Actin-related protein 2/3 complex subunit 3 (arpc3), Danio rerio [Q6ZM62]

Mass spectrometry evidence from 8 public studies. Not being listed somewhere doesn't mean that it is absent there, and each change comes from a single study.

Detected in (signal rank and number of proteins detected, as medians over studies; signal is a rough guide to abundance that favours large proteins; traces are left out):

endothelial cells  no. 410 of 2000 (1 study)
PAC2 cells  no. 860 of 6400 (1 study)
liver  no. 780 of 5200 (1 study)
atrium  no. 970 of 5300 (1 study)
eye  no. 780 of 2700 (1 study)
sperm  no. 1000 of 4700 (1 study)
larval trunk  no. 1200 of 5700 (1 study)
ventricle  no. 1100 of 5000 (1 study)

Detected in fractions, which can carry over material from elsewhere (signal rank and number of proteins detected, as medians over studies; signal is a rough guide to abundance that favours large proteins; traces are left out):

lens, nucleus  no. 320 of 1500 (1 study)
lens, cortex  no. 480 of 1600 (1 study)

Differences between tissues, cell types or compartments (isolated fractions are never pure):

lens of adult wild-type AB zebrafish; lens nucleus vs lens cortex: 1.6x higher (n=3)